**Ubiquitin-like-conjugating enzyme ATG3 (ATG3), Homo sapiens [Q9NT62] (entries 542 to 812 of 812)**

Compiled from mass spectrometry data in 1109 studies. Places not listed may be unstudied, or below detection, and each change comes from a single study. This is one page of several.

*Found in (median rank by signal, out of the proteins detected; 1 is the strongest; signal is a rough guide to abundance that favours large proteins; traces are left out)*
  PSN1 cells — no. 3300 of 8900 (1 study)
  gastric cancer cell lines — no. 3100 of 7500 (1 study)
  CHME3 cells — no. 2200 of 3800 (1 study)
  Hs 766T cells — no. 1900 of 2700 (1 study)
  Calu-3 cells — no. 3100 of 7400 (2 studies, 2200 to 3900)
  cardiac microtissue — no. 2100 of 3300 (1 study)
  tumor-associated macrophages — no. 2500 of 4700 (2 studies, 890 to 4000)
  RERF-LC-KJ cells — no. 2100 of 3300 (1 study)
  BT40 cells — no. 2500 of 4600 (1 study)
  transplanted colon organoids — no. 2500 of 4700 (1 study)
  HFF-1 cells (Homo sapiens with Human betaherpesvirus 5) — no. 2600 of 5100 (1 study)
  VCaP cells — no. 3100 of 7100 (1 study)
  right atrial appendage — no. 2300 of 3900 (1 study)
  ACHN cells — no. 2100 of 3400 (1 study)
  frontal cortex — no. 2300 of 3900 (4 studies, 1700 to 4700)
  H460 cells — no. 3000 of 6500 (1 study)
  skeletal muscle myotubes — no. 2100 of 3300 (1 study)
  teratoma — no. 2200 of 3400 (1 study)
  cytotrophoblast progenitor cells — no. 2000 of 2900 (1 study)
  T2 cells — no. 2500 of 4700 (1 study)
  valve interstitial cells — no. 3200 of 7600 (1 study)
  KM12SM cells — no. 3000 of 6700 (1 study)
  brainstem — no. 2300 of 4000 (1 study)
  mammary epithelial and breast cancer cell lines — no. 2400 of 4300 (1 study)
  HBEC3-KT cells — no. 2500 of 4600 (1 study)
  colon organoids — no. 3200 of 7500 (1 study)
  A431 cells — no. 2900 of 6200 (4 studies, 590 to 5100)
  cervical squamous cell carcinoma cells — no. 3000 of 6300 (1 study)
  Huh7 cells (Homo sapiens with MERS coronavirus) — no. 3100 of 6900 (1 study)
  HPNE cells — no. 2600 of 4900 (1 study)
  honeycomb cyst airway — no. 2200 of 3500 (1 study)
  hepatocytes — no. 2300 of 3900 (2 studies, 1800 to 2900)
  placental villi — no. 2100 of 3200 (1 study)
  trophoblast stem cells — no. 2700 of 5200 (2 studies, 2600 to 2800)
  nasal epithelium ALI culture (Homo sapiens with Severe acute respiratory syndrome coronavirus 2) — no. 2500 of 4300 (1 study)
  DKFZ-BT66 cells — no. 2900 of 5700 (1 study)
  HFFF2 cells — no. 3100 of 6700 (1 study)
  stem cell-derived cerebral organoids — no. 2800 of 5600 (1 study)
  differentiated neurons — no. 2200 of 3200 (1 study)
  bronchial epithelial cells — no. 2800 of 5500 (1 study)
  peripheral blood AML blasts — no. 2800 of 5500 (1 study)
  bone marrow stromal stem cells — no. 2300 of 3700 (1 study)
  iPSC-derived astrocytes — no. 3200 of 6800 (4 studies, 2300 to 4100)
  ABC-1 cells — no. 2200 of 3300 (1 study)
  NCI-H1650 cells — no. 2200 of 3300 (1 study)
  NCI-H1975 cells — no. 2900 of 5500 (2 studies, 1300 to 4400)
  entorhinal cortex — no. 2700 of 4800 (1 study)
  iPSC-derived cortical neurons — no. 2900 of 5500 (2 studies, 2800 to 2900)
  A549 cells (Homo sapiens with Human adenovirus C serotype 5) — no. 2900 of 5600 (1 study)
  HFFF2 cells (Homo sapiens with Human betaherpesvirus 5) — no. 3200 of 6800 (1 study)
  ileum — no. 2300 of 3500 (1 study)
  stratum corneum — no. 2300 of 3500 (1 study)
  SiHa cells (Homo sapiens with Human papillomavirus type 16) — no. 2400 of 3900 (1 study)
  HFFF-TERT fibroblasts (Homo sapiens with Vaccinia virus) — no. 3300 of 6900 (2 studies, 2300 to 4200)
  midbrain organoids — no. 3100 of 6300 (1 study)
  hippocampus — no. 2500 of 4200 (3 studies, 1700 to 3300)
  KM12C cells — no. 3200 of 6800 (1 study)
  HFFF-TERT fibroblasts — no. 3300 of 6900 (2 studies, 2300 to 4200)
  MDA-MB-231-LM2 cells — no. 3000 of 5600 (1 study)
  pheochromocytoma cells — no. 2400 of 3600 (1 study)
  mammary xenograft tumor (Homo sapiens with Mus musculus) — no. 3600 of 8100 (1 study)
  thyroid gland — no. 2500 of 4100 (2 studies, 2200 to 2900)
  pancreas — no. 3200 of 6300 (2 studies, 2500 to 3800)
  D283 Med cells — no. 3900 of 9600 (1 study)
  SK-N-SH cells (Homo sapiens with Severe acute respiratory syndrome coronavirus 2) — no. 2700 of 4600 (1 study)
  KCNR cells — no. 3700 of 8700 (1 study)
  NCI-H2030 cells — no. 3000 of 5600 (2 studies, 2700 to 3300)
  iPSC-derived cardiomyocytes — no. 3200 of 6400 (4 studies, 1100 to 4500)
  OKF6/TERT1 cells — no. 2600 of 4100 (1 study)
  B cells — no. 2800 of 4900 (2 studies, 1500 to 4200)
  fibroblasts — no. 3200 of 6000 (4 studies, 1300 to 4700)
  skin tumor — no. 3300 of 6500 (1 study)
  activated CD4+ T cells — no. 2400 of 3400 (1 study)
  mesangial cells — no. 3400 of 6800 (1 study)
  nasal epithelium ALI culture — no. 2700 of 4300 (1 study)
  vertebra bone marrow — no. 3000 of 5400 (1 study)
  urothelial tumor cells — no. 2500 of 3700 (1 study)
  NBL-S cells — no. 2600 of 3900 (1 study)
  gingival fibroblasts (Homo sapiens with Human alphaherpesvirus 1) — no. 3000 of 5200 (1 study)
  DKFZ-BT40 cells — no. 3100 of 5600 (1 study)
  SK-N-BE(2) cells (Homo sapiens with Human alphaherpesvirus 3) — no. 3100 of 5600 (1 study)
  kidney cortex — no. 3300 of 6200 (1 study)
  urothelial cells (Homo sapiens with BK polyomavirus) — no. 3600 of 7500 (1 study)
  intestinal epithelial cell monolayers — no. 3100 of 5500 (1 study)
  TEX cells — no. 3500 of 6800 (1 study)
  MAST109 cells — no. 4000 of 8700 (1 study)
  Flp-In 293 cells — no. 3700 of 7700 (1 study)
  cancer-associated fibroblasts — no. 3500 of 6700 (2 studies, 2300 to 4800)
  pluripotent stem cell-derived neurons — no. 2800 of 4100 (1 study)
  bronchial epithelial cells (Homo sapiens with Severe acute respiratory syndrome coronavirus 2) — no. 3200 of 5400 (1 study)
  Mast97 cells — no. 4000 of 8700 (1 study)
  urothelial cells — no. 3800 of 7500 (1 study)
  KYSE-270 cells — no. 3900 of 8300 (1 study)
  enteroids — no. 3500 of 6300 (1 study)
  iPSC-derived myoblasts — no. 3300 of 5700 (1 study)
  thoracic aorta — no. 3600 of 6800 (1 study)
  bronchial epithelial cells (Homo sapiens with Severe acute respiratory syndrome-related coronavirus) — no. 3200 of 5400 (1 study)
  iPSC-derived cardiac cells — no. 3700 of 6800 (1 study)
  Burkitt lymphoma tumor — no. 3100 of 4900 (1 study)
  renal proximal tubular epithelial cells (Homo sapiens with BK polyomavirus) — no. 3900 of 7500 (1 study)
  CA1 region of hippocampus — no. 3300 of 5300 (1 study)
  kidney tubulointerstitium — no. 3700 of 6800 (1 study)
  Hep3B2.1-7 cells — no. 3700 of 6600 (1 study)
  interventricular septum — no. 3400 of 5400 (1 study)
  BLM cells — no. 4000 of 7700 (1 study)
  kidney tubules — no. 3200 of 5000 (1 study)
  Ewing sarcoma xenograft tumors (Homo sapiens with Mus musculus) — no. 3400 of 5600 (1 study)
  bile duct — no. 3100 of 4600 (1 study)
  HepAD38 cells — no. 3100 of 4400 (1 study)
  ovarian carcinoma — no. 3100 of 4400 (1 study)
  SU.86.86 cells — no. 4200 of 7900 (1 study)
  Capan-2 cells — no. 3300 of 4900 (1 study)
  brain organoids (Homo sapiens with Oropouche virus) — no. 3400 of 5200 (1 study)
  prostate cancer organoids — no. 4000 of 7100 (1 study)
  JJN-3 cells — no. 4400 of 8400 (1 study)
  NCI-H1568 cells — no. 4000 of 7200 (1 study)
  renal proximal tubular epithelial cells — no. 4200 of 7500 (1 study)
  K029A cells — no. 3900 of 6600 (1 study)
  HFFF-TERT fibroblasts (Homo sapiens with Human betaherpesvirus 5) — no. 4000 of 7000 (2 studies, 3600 to 4500)
  perirhinal cortex — no. 3400 of 4900 (1 study)
  VL-17A cells — no. 3800 of 6100 (1 study)
  OCI-Ly1 cells — no. 4400 of 7900 (1 study)
  PEO1 cells — no. 4000 of 6300 (1 study)
  proximal tubular epithelial cells — no. 4000 of 6400 (1 study)
  fibroblasts (Homo sapiens with Murine respirovirus) — no. 4300 of 7300 (1 study)
  iPSC-derived retinal pigment epithelium — no. 4400 of 7600 (1 study)
  NCI-H929 cells — no. 4700 of 8500 (1 study)
  astrocytes (Homo sapiens with Severe acute respiratory syndrome coronavirus 2) — no. 3800 of 5600 (1 study)
  SK-MEL-147 cells — no. 4600 of 8000 (1 study)
  liver sinusoidal endothelial cells — no. 4400 of 6800 (1 study)
  OV231 cells — no. 4600 of 7200 (1 study)
  KBM-7 cells — no. 4900 of 7500 (1 study)

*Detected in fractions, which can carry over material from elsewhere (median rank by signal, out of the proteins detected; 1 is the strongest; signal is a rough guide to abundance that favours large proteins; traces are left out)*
  naive pluripotent stem cells, chromatin — no. 440 of 5600 (1 study)
  BEAS-2B cells, cytoplasm — no. 630 of 3800 (1 study)
  HEK293F cells, cytosol — no. 570 of 2900 (1 study)
  U937 cells, culture medium — no. 590 of 2100 (1 study)
  IMR-90 cells, soluble fraction — no. 1100 of 7100 (1 study)
  Jurkat cells, extracellular vesicles — no. 940 of 4600 (1 study)
  brain white matter, myelin — no. 960 of 4600 (1 study)
  foreskin fibroblasts, cytoplasm — no. 1200 of 5900 (1 study)
  iPSC-derived motor neurons, synaptosomes — no. 880 of 3300 (1 study)
  MDA-MB-231 cells, cytosol — no. 1000 of 4200 (1 study)
  HEK293F cells, cytoplasm — no. 1300 of 5700 (1 study)
  fibroblasts, cytosol (Homo sapiens with Murine respirovirus) — no. 1300 of 5900 (1 study)
  fibroblasts, cytosol — no. 1400 of 6100 (1 study)
  NB-EBC1 cells, plasma membrane — no. 1300 of 5000 (1 study)
  neuroblastoma xenograft, plasma membrane — no. 1300 of 4400 (1 study)
  angular gyrus, sarkosyl-insoluble fraction — no. 2100 of 7500 (1 study)

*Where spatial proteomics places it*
  cytosol — U2OS cells, Flp-In 293 cells, HEK293 cells, SGBS adipocytes, SGBS preadipocytes, THP-1 cells, iNeurons, iPSC-CMs, CFBE41o- cells, A549 cells

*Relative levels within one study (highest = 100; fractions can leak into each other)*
  haematopoietic and lymphoid cancer cell lines 100, skin cancer cell lines 68, thyroid cancer cells 58, stomach cancer cell lines 58, down to biliary tract cancer cell lines 32
  BT-20 cells 100, T47D cells 78, SUM149PT cells 66, MDA-MB-157 cells 65, down to HCC38 cells 53
  foreskin fibroblasts 100, induced pluripotent stem cells 54, embryoid bodies 51
  HT-29 cells 100, RKO cells 53, induced pluripotent stem cells 39
  foreskin fibroblasts 100, embryonic stem cells 65, embryoid bodies 57
  MM6 cells 100, Mono-Mac-6 cells 88, PL-21 cells 71, OCI-AML2 cells 62, down to HL-60 cells 16
  COR-L24 cells 100, TT cells 50, KYSE-270 cells 29, SU.86.86 cells 25
  SNU-387 cells 100, PH5CH hepatocytes 72, SNU-182 cells 58, Huh7 cells 56, down to HepG2 cells 28
  Jurkat cells 100, BLM cells 77, NCI-H1975 cells 65, SK-MEL-2 cells 59, down to NCI-H2030 cells 23
  Panc 10.05 cells 100, SW1990 cells 86, PANC-1 cells 80, MIA PaCa-2 cells 65, down to AsPC-1 cells 29
  SNU-387 cells 100, PH5CM-LTb1 cells 97, PH5CH-LTm cells 86, PH5CH cells 72, down to HepG2 cells 28
  SK-OV-3 cells 100, ES-2 cells 89, CaOV3 cells 84, NIH:OVCAR-3 cells 80, down to IGROV1 cells 42
  reticulocytes 100, bone marrow reticulocytes 73, red blood cells 38
  fractions of neural stem cells: cytosol 100, whole 82, nucleus 21
  NOMO-1 cells 100, MOLM-16 cells 50, K562 cells 45

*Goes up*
  RTCB knockout vs non-targeting control, both pre-treated with interferon alpha [human A549 lung adenocarcinoma cells pre-treated with interferon alpha]: quantified only in RTCB KO (n=4)
  BT-549 triple-negative breast cancer cells vs non-tumorigenic MCF-10A cells [human BT-549 breast cancer cells vs human MCF-10A breast epithelial cells]: 1.9× (n=9)
  SARS-CoV-2 infection (24 h) vs mock [human Calu-3 cells]: 1.7× (n=3)
  hESC-macrophage engraftment vs no macrophages, day 3 [engineered cardiac microtissues from human embryonic stem cell-derived cardiomyocytes and fibroblasts]: 1.5× (n=7)
  Plasmax vs EMEM culture medium [human CRL-1620 brain cancer cells]: quantified only in Plasmax (n=3)
  LYSET knockout vs wild type [lysosomes purified from human HEK293T cells]: 2.3× (n=3)
  day 60 vs day 5 of maturation, cTnC D65A mutant [human iPSC-derived cardiomyocytes]: 1.8× (n=3)
  IFNγ plus LPS (48 h) vs untreated [macrophages differentiated from human induced pluripotent stem cells]: 1.8× (n=3)
  IFNγ plus LPS vs IL-4 (48 h) [macrophages differentiated from human induced pluripotent stem cells]: 1.6× (n=3)
  chromophobe renal cell carcinoma tumour vs adjacent healthy kidney tissue [adjacent non-tumour kidney tissue from patients with chromophobe renal cell carcinoma]: 1.8× (n=10)
  day 34 vs day 22 of differentiation [kidney organoids differentiated from human induced pluripotent stem cells]: 1.6× (n=3)
  lymphocyte-rich hepatocellular carcinoma vs adjacent normal tissue [formalin-fixed paraffin-embedded liver tissue from patients with hepatocellular carcinoma]: 1.6× (n=13)
  lung adenocarcinoma vs matched adjacent normal lung [surgically resected lung tissue from lung adenocarcinoma patients]: 3.1× (n=22)
  JWJ-01-306 (5 days) vs DMSO [human pancreatic ductal adenocarcinoma cells]: 1.7× (n=3)
  10 µM TBBPA vs DMSO (8 days) [in vitro differentiated human SGBS adipocytes]: 1.8× (n=4)
  10 µM TBBPS vs DMSO (8 days) [in vitro differentiated human SGBS adipocytes]: 1.5× (n=4)
  10 µM TCBPA vs DMSO (8 days) [in vitro differentiated human SGBS adipocytes]: 1.7× (n=4)
  periprosthetic joint infection vs non-infectious arthroplasty failure [sonicate fluid from arthroplasty components removed at revision surgery from people]: 1.6× (n=24)
  reconditioning with whole blood vs decellularized [tissue-engineered human veins]: 1.8× (n=15)

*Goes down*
  term vs second trimester gestation [extracellular vesicles isolated from human amniotic fluid]: 1.6× (n=6)
  adipogenic differentiation (14 days) vs undifferentiated [human bone marrow-derived mesenchymal stromal cells expanded in culture]: 2× (n=5)
  c9+FTLD-TDP vs healthy control [brain tissue from human donors]: 2.1× (n=10)
  development group (neonates and infants) vs children and adults [brain microvessels isolated from post-mortem human cortex]: 2.7× (n=10)
  conversion into adipocyte-like cells vs non-converted fibroblasts [normal human dermal fibroblasts cultured in vitro]: 1.6× (n=6)
  60 days of differentiation vs undifferentiated stem cells [human neocortex-derived neuroepithelial stem cell cultures]: 2× (n=3)
  cerebral amyloid angiopathy vs non-demented controls (Braak 0-3) [frontal cortex tissue homogenates from human donors]: 1.6× (n=5)
  HA-tagged Orf9b expression vs mock, in TOM70 knockdown cells [human HEK293 cells grown on galactose medium]: quantified only in KD mock (n=4)
  cPDS vs untreated [human HEK293T cells]: 1.5× (n=5)
  HCMV infection (72 h) vs mock, in wild-type cells [human HFF-1 foreskin fibroblasts]: 1.8× (n=4)
  HCMV infection (72 h) vs mock, in ZAP knockout cells [human HFF-1 foreskin fibroblasts]: 1.6× (n=4)
  MG132 (from 2 h after infection) vs no MG132, in vaccinia virus infection at 12 h [human HFFF-TERT fibroblasts]: 1.5× (n=3)
  LYN knockout vs wild type [secreted proteins in serum-free conditioned medium of human HS-5 bone marrow stromal cells]: quantified only in LYN WT (n=3)
  day 7 vs day 0 of differentiation [human imBMEP-A immortalized bone marrow erythroid progenitor cells]: 2.1× (n=8)
  induced hepatocytes vs iPSCs, both control [induced hepatocytes differentiated from human iPSCs in culture vs human induced pluripotent stem cells]: 1.5× (n=5)
  day 1 vs day 0 of neuronal differentiation [H9 human embryonic stem cells differentiating into induced neurons by NGN2 induction]: 1.3× (n=2)
  day 2 vs day 0 of neuronal differentiation [H9 human embryonic stem cells differentiating into induced neurons by NGN2 induction]: 1.3× (n=2)
  day 4 vs day 0 of neuronal differentiation [H9 human embryonic stem cells differentiating into induced neurons by NGN2 induction]: 1.3× (n=2)
  day 6 vs day 0 of neuronal differentiation [H9 human embryonic stem cells differentiating into induced neurons by NGN2 induction]: 1.3× (n=2)
  day 7 of neuronal differentiation vs undifferentiated iPSCs [human KOLF2.1J iPSCs differentiated into neurons in culture]: 1.9× (n=5)
  day 5 vs day 0 of doxycycline-induced NGN3 differentiation [human NGN3-inducible iPSC-derived neurons (NGN3m line) differentiated in culture]: 1.7× (n=3)
  day 4 of differentiation vs day 0 iPSCs [human Ff-I01 iPSCs differentiated into hepatocyte-like cells in 2D culture]: 1.4× (n=2)
  day 7 of differentiation vs day 0 iPSCs [human Ff-I01 iPSCs differentiated into hepatocyte-like cells in 2D culture]: 2.6× (n=3)
  day 9 of differentiation vs day 0 iPSCs [human Ff-I01 iPSCs differentiated into hepatocyte-like cells in 2D culture]: 2.1× (n=3)
  day 11 of differentiation vs day 0 iPSCs [human Ff-I01 iPSCs differentiated into hepatocyte-like cells in 2D culture]: 2.5× (n=3); this study has 3 more such comparisons
  PMA vs untreated, in SNORD127-inactivated cells [human K562 cells with SNORD127 gene inactivated]: 1.6× (n=3)
  PMA vs untreated, in SNORD98-inactivated cells [human K562 cells with SNORD98 gene inactivated]: 1.7× (n=4)
  PMA vs untreated, in SNORD91A-inactivated cells [human K562 cells with SNORD91A gene inactivated]: 1.6× (n=4)
  differentiation day 2 (48 h) vs proliferating myoblasts (day -1) [immortalized human KM155C25 skeletal muscle satellite cells]: 1.3× (n=3)
  differentiation day 3 (72 h) vs proliferating myoblasts (day -1) [immortalized human KM155C25 skeletal muscle satellite cells]: 1.3× (n=3)
  NEDD4 siRNA knockdown vs control siRNA [human MDA-MB-231 breast cancer cells]: 1.3× (n=3)
  palbociclib (7 days) vs DMSO, in serum-containing medium [human MDA-MB-231 breast cancer cells]: 1.6× (n=2)
  palbociclib (7 days) vs DMSO, serum-free medium for the last 24 h [human MDA-MB-231 breast cancer cells]: 1.3× (n=3)
  doxycycline-induced EWSR1-FLI1 knockdown vs untreated [human MHH-ES-1 Ewing sarcoma cells with doxycycline-inducible EWSR1-FLI1 shRNA]: 1.7× (n=3)
  wild-type COX4I1 cDNA vs empty vector [mitochondria isolated from COX4I1-knockout human MOLM-13 leukemia cells]: 1.5× (n=3)
  acinar cell carcinoma vs normal [formalin-fixed paraffin-embedded pancreas tissue from people]: 1.6× (n=9)
  pancreatoblastoma vs normal [formalin-fixed paraffin-embedded pancreas tissue from people]: 2.5× (n=9)
  pancreatic ductal adenocarcinoma vs normal [formalin-fixed paraffin-embedded pancreas tissue from people]: 1.6× (n=9)
  500 nM brequinar (24 h) vs DMSO [human PaTu-8902 pancreatic cancer cells]: 1.5× (n=3)
  5 uM brequinar (24 h) vs DMSO [human PaTu-8902 pancreatic cancer cells]: 1.6× (n=3)
  500 nM brequinar (7 days) vs DMSO [human PaTu-8902 pancreatic cancer cells]: 1.5× (n=3)
  5 uM brequinar (7 days) vs DMSO [human PaTu-8902 pancreatic cancer cells]: 1.4× (n=3)
  erythrocytes vs circulating reticulocytes [human erythrocytes isolated from peripheral blood vs human circulating reticulocytes isolated from peripheral blood]: 2.5× (n=4)
  TBC1D20 knockout vs wild type [human RPE1 cells]: 2.2× (n=3)
  retinoic acid (7 days) vs vehicle [human SH-SY5Y neuroblastoma cells]: 1.5× (n=3)
  retinoic acid in 10% FBS for 6 days vs undifferentiated [human SH-SY5Y neuroblastoma cells]: 1.5× (n=3)
  primary ciliary dyskinesia vs cystic fibrosis before therapy [sputum of adults and adolescents]: 1.6× (n=29)
  FB23-2 (8 µM, 24 h) vs DMSO [patient-derived SU-DIPGXIII diffuse midline glioma cells]: quantified only in DMSO control (n=3)
  hypoxia vs normoxia, both at pH 7.4 [human SW1222 colorectal cancer cells]: 2.1× (n=3)
  hypospermatogenesis vs obstructive azoospermia with normal spermatogenesis [formalin-fixed paraffin-embedded testis biopsies from men with azoospermia]: 3.1× (n=9)
  Sertoli cell only syndrome vs obstructive azoospermia with normal spermatogenesis [formalin-fixed paraffin-embedded testis biopsies from men with azoospermia]: 4.6× (n=9)
  2% DMSO vs N2B27 medium without DMSO [human naive pluripotent stem cells differentiated in 2D culture toward trophectoderm]: 1.8×
  TA shRNA knockdown vs no knockdown, both with doxycycline for 9 days [human WaGa Merkel cell carcinoma cells]: 2.2× (n=3)
  TA shRNA knockdown vs wild type (10 days) [human WaGa Merkel cell carcinoma cells]: 1.6× (n=3)

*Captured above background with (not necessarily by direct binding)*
  APEX-KCNK3 pull-down vs YFP or empty-vector control [streptavidin pull-downs of biotinylated proteins from human cells expressing APEX constructs]: quantified only in APEX-KCNK3 (n=3)
  anti-TOMM20 antibody vs control IgG [antibody-guided proximity-labeling pull-downs from human HEK293T cells]: 6.8× (n=3)
  FLAG-GABARAPL1 pull-down vs control [anti-FLAG pull-downs from human HEK293T cells]: quantified only in GABARAPL1 WT (n=2)
  APEX2-HspB2 with equimolar HspB3 vs APEX2-NLS control [streptavidin pull-downs of biotinylated proteins from human HEK293T cells]: 7.2× (n=2)
  FLAG-USP19 pull-down vs FLAG-MXRA8 pull-down [anti-FLAG pull-downs from human HEK293T cells]: 2.6× (n=4)
  Vn-IRGQ-Vc-GABARAPL2 pull-down vs VnVc control pull-down, untreated [anti-GFP pull-downs from human HEK293T cells expressing Vn-IRGQ and Vc-GABARAPL2 vs anti-GFP pull-downs from human HEK293T cells expressing VnVc-ORF control]: 16× (n=3, technical repeats)
  Vn-IRGQ-Vc-GABARAPL2 pull-down vs VnVc control pull-down, both under EBSS starvation with bafilomycin A1 for the bait only [anti-GFP pull-downs from human HEK293T cells expressing Vn-IRGQ and Vc-GABARAPL2 vs anti-GFP pull-downs from human HEK293T cells expressing VnVc-ORF control]: 13× (n=3, technical repeats)
  FLAG-GAPDH pull-down vs FLAG-GFP alone, both with conjugation-defective ISG15-AA [anti-FLAG pull-downs from human HEK293T cells co-expressing the ISG15 conjugation enzymes E1, E2 and E3]: 4.8× (n=3)
  ATG7(2) pull-down vs empty vector pull-down [anti-FLAG pull-downs from human Huh7 cells]: quantified only in ATG7(2) bait (n=3)
  ATG7(1) pull-down vs uninduced control pull-down [anti-FLAG pull-downs from human Huh7 cells]: 3.5× (n=3)
  ATG7(2) pull-down vs uninduced control pull-down [anti-FLAG pull-downs from human Huh7 cells]: 2.3× (n=3)
  EV RNA-tagged pull-down vs control, 1 h co-incubation [RNA-binding protein pull-downs from human Jurkat T cells co-incubated with EVs from RBE cells]: 2.1× (n=3)
  GFP-GABARAP pull-down vs GFP-3xFLAG alone [anti-GFP pull-downs from human MCF-7 cells expressing doxycycline-induced GFP-tagged proteins]: quantified only in GABARAP (n=4)
  GFP-GABARAPL2 pull-down vs GFP-3xFLAG alone [anti-GFP pull-downs from human MCF-7 cells expressing doxycycline-induced GFP-tagged proteins]: quantified only in GABARAPL2 (n=4)
  GFP-LC3B pull-down vs GFP-3xFLAG alone [anti-GFP pull-downs from human MCF-7 cells expressing doxycycline-induced GFP-tagged proteins]: quantified only in LC3B (n=4)

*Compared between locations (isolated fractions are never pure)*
  density fraction 4 (endo-lysosomal-enriched EVs) vs fraction 1 (plasma membrane-enriched EVs) [extracellular vesicles isolated by density gradient from postmortem brain tissue of individuals with Alzheimer's disease]: 1.8× higher (n=8)
  immune-enriched vs tumor-enriched cellular neighborhood [archival FFPE triple-negative breast cancer tissue, laser-microdissected cellular neighborhoods]: 1.9× higher (n=4)
  nucleus vs cytosol, resting cells [Homo sapiens CD4+ T cells]: 2.8× lower (n=3)
  membrane/organelle fraction vs cytosol, resting cells [Homo sapiens CD4+ T cells]: 2.7× lower (n=3)
  isolated cerebral vessels vs bulk cortical tissue [cortical brain tissue of healthy adult humans]: 2.7× lower (n=4)
  fibroblasts vs iPSCs [Homo sapiens]: 1.8× higher (n=3)
  foreskin fibroblasts vs H9 embryonic stem cells [Homo sapiens]: 1.5× higher (n=3)
  foreskin fibroblasts vs HS980 embryonic stem cells [Homo sapiens]: 1.5× higher (n=3)
  nuclear vs cytoplasmic fraction, mock-infected [Homo sapiens foreskin fibroblasts]: 3.8× lower (n=3)
  microsomes vs cell lysate [human HEK293T cells expressing cleavable epitope-tagged REEP5]: 1.4× lower (n=3)
  HepG2 cells vs PH5CH hepatocytes [Homo sapiens]: 2.6× lower (n=3)
  HT-29 cells vs iPSCs [Homo sapiens]: 2.5× higher (n=3)
  neurites vs somata, wild-type ZNF804A [Homo sapiens iPSC-derived cortical neurons]: 3.6× higher (n=5)
  nucleus vs whole cell input [human neural stem cells]: 3.6× lower (n=4)
  nucleus vs cytosol [human neural stem cells]: 4.7× lower (n=4)
  RKO cells vs iPSCs [Homo sapiens]: 1.3× higher (n=3)
  extruded nanovesicles vs whole cell lysate [Homo sapiens trophectoderm stem cells]: 3.9× lower (n=5)

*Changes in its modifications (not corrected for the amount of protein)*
  K183 acetylation (Q9NT62): MS-275 (3 µM, 24 h) vs untreated [human HAP1 cells]: 1.3× higher (n=3)
  Y18 phosphorylation (Q9NT62): regorafenib, selumetinib, vemurafenib and GDC-0994 combination vs vehicle [human SW620 colorectal carcinoma cells]: 1.6× higher (n=2)